bur6 – Transcription regulator complex subunit bur6, Schizosaccharomyces pombe

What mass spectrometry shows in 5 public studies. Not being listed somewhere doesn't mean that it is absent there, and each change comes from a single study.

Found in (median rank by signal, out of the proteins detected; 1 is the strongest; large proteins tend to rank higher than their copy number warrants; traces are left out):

  cultured cells	rank 1500 of 3000 (2 studies, 1400 to 1600)

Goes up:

  phosphate-free medium for 24 h vs before starvation, in Schizosaccharomyces pombe whole-cell lysates: 1.4×

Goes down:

  phosphate starvation for 12 h vs phosphate-replete medium, in culture medium of Schizosaccharomyces pombe cells grown in defined synthetic medium for 12 h: 1.9× (n=3)

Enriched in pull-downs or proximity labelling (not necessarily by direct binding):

  Ino80-3HA pull-down vs untagged control, in anti-HA pull-downs from fission yeast cells: quantified only in Ino80-HA bait (n=3)